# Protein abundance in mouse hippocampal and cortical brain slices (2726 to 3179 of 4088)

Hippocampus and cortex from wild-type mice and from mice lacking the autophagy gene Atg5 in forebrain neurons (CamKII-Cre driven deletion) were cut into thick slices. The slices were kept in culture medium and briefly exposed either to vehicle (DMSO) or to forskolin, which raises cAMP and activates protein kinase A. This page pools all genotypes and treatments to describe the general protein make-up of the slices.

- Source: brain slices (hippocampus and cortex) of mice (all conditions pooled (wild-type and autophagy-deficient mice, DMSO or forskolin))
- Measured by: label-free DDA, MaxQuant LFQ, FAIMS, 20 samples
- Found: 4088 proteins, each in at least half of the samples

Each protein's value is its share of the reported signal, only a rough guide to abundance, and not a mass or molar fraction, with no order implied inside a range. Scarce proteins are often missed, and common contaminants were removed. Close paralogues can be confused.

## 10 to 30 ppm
5730455P16Rik; Aarsd1; Abca2; Abcb9; Abhd10; Abhd14b; Acbd6; Ache; Acyp2; Adcy8; Adgrb2; Agap1; Ago2; Agpat4; Ahdc1; Aimp2; Akt1; Alg1; Amacr; Anapc1.
Ankib1; Ankmy2; Ankrd13d; Anxa2; Ap3s2; Apool; Arfgap3; Arfgef1; Arfip1; Arglu1; Arhgef1; Arhgef11; Arid1a; Arl15; Armc10; Armc8; Arsa; Atp5mk; Atp8a2; Atpaf1.
Atrx; Bcam; Bcar1; Becn1; Bles03; Bltp1; Bnip3l; Btf3; C2cd4c; Ca4; Camlg; Carhsp1; Cbarp; Cbr4; Cbs; Cbx3; Ccdc127; Ccdc92; Cd151; Cd81.
Cdc16; Cdipt; Celf4; Celsr2; Cfap36; Cfdp1; Chmp7; Cisd2; Clcn6; Cldnd1; Clpp; Cntn3; Cntn4; Coasy; Commd8; Copg2; Cops7a; Coq7; Cpeb3; Cr1l.
Creld1; Crip1; Crppa; Csmd2; Ctbp2; Ctps2; Cyb5r1; Cyp2d22; Dap3; Dcc; Dcun1d2; Dcun1d3; Ddah2; Ddi2; Ddx19a; Ddx23; Ddx42; Dek; Dennd10; Dennd4c.
Dgke; Dhdh; Dkc1; Dmwd; Dnajb1; Dnajb12; Dnajb4; Dnajc16; Dock1; Dyrk1a; Edf1; Efl1; Efnb2; Efnb3; Eif2a; Eif2b2; Eif2b5; Eif3h; Eif3k; Eif4g2.
Eif5; Eif6; Elavl4; Emc10; Emc7; Eml4; Entpd2; Epg5; Exog; Fam171a2; Fam81a; Ferry3; Fgg; Fhip1b; Fhit; Fkbp15; Fkbp2; Fkbp5; Fnbp1; Fnta.
Folh1; Foxk1; Fsd1l; Fxr1; G3bp1; Gabra2; Gabra4; Gba2; Gbf1; Gclm; Gfer; Gfm2; Gigyf2; Glb1; Glrx; Glrx3; Gmppb; Gmpr2; Gnpda2; Golph3.
Gorasp2; Gprin3; Gpt; Gramd1b; Grip2; Grn; Gsg1l; Gsr; Gys1; Haghl; Hapln2; Hbs1l; Hdac4; Heatr5b; Hectd3; Hexa; Hip1; Hmgb3; Htra2; Hypk.
Ica1; Igbp1; Il1rapl1; Ilk; Insr; Iqcb1; Itgb8; Itm2c; Jup; Katnal1; Katnb1; Kcnab1; Kcnc1; Kcnc3; Kcnj3; Kcnn2/Kcnn1/Kcnn3; Kidins220; Kif5a; Limch1; Lman1.
Lmbrd2; Lpgat1; Lrba; Lrfn1; Lrrc8b; Lrrfip1; Lsm4; Lyplal1; Lzic; Maea; Magi3; Map2k6; Map2k7; Map7; Mbnl2/Mbnl1; Mdp1; Metap2; Mettl26; Mia3; Mindy1.
Minpp1; Mlec; Mlst8; Mmab; Mmgt1; Mpc1; Mrpl11; Mrpl2; Mrpl37; Mrps16; Mrps25; Mrps28; Mrps31; Mrps34; Mrps35; Mrps7; Mt3; Mta1; Mtcl1; Mtmr12.
Mtres1; Mycbp2; Naa10; Naa35; Naca; Naga; Nbas; Ncbp1; Ncoa7; Ndufaf3; Necab1; Nell2; Nenf; Nhsl2; Nlgn4l; Nova2; Nt5c3b; Nudcd1; Nudt21; Nudt9.
Nup205; Olfm2; Osbp2; Osbpl10; Otud6b; Pabpc4; Padi2; Pak5; Palmd; Pam; Papss2; Pbdc1; Pcbd2; Pcdh10; Pcdh19; Pcnp; Pdcd10; Pde4a; Pdzd8; Phf5a.
Phkb; Pigs; Pithd1; Plcl1; Plekha6; Plekhg5; Plppr2; Plscr3; Pmm2; Pnn; Pnpt1; Pofut1; Poldip2; Poldip3; Pon2; Ppip5k1; Ppm1l; Ppp1r13b; Ppp2r5c; Pqbp1.
Prkaa2; Prkab2; Prkcd; Prkg2; Prpsap1; Prr36; Psmd9; Psme2; Psme3; Psph; Ptprn; Ptrh2; Pvalb; Q9D9H8 (Mitochondrial protein C2orf69 homolog); Qki; R3hdm2; Rab2b; Rab33b; Rab4b; Rabgap1l.
Rabggtb; Ralb; Raly; Ranbp3; Ranbp6; Rangap1; Rem2; Rgs20; Rmnd1; Rnf123; Rnf20; Rnf31; Rnps1; Robo1; Rpl35; Rpl38; RtcA; Sar1b; Sarm1; Scamp3.
Scg5; Scn1b; Sec23ip; Sec61a1; Sec62; Sec63; Selenoo; Sema4a; Sephs2; Sez6; Sf3a2; Sf3b6; Skic8; Slc12a6; Slc25a1; Slc25a10; Slc25a42; Slc25a46; Slc4a1; Slc6a3.
Sltm; Smarca4; Smarcd1; Smc1a; Snrpa; Snrpd2; Snrpf; Son; Sorcs2; Sorl1; Spata2l; Spcs1; Spcs2; Spire1; Spock1; Srp54; Srp72; Ssr4; Stard10; Stat3.
Stt3a; Stx8; Suox; Supt16h; Syt17; Taco1; Tagln2; Tamm41; Tars2; Tax1bp1; Tbce; Tbl1x; Tbr1; Tcea1; Tcf25; Tcp11l1; Tdrkh; Tex2; Tfcp2; Tgfbrap1.
Them4; Timm10b; Tkfc; Tm9sf4; Tmco1; Tmed10; Tmeff1; Tmeff2; Tmem126a; Tmem132b; Tmem163; Tmem63b; Tmt1a; Tomm34; Top3b; Tp53bp1; Trappc1; Trappc6b; Trp53i11; Tsc22d1.
Ttc19; Ttc39c; Tuba8; Txndc12; Txndc5; Uba5; Ube4a; Ube4b; Ubr3; Ubtf; Ubxn4; Ufsp2; Ulk3; Umps; Upf2; Usp19; Usp32; Usp35; Usp4; Usp47.
Utrn; Vars2; Vcam1; Vmp1; Vps28; Vps35l; Vps8; Vti1a; Washc2; Wdr11; Wipi2; Zer1; Zfyve1; Zyg11b.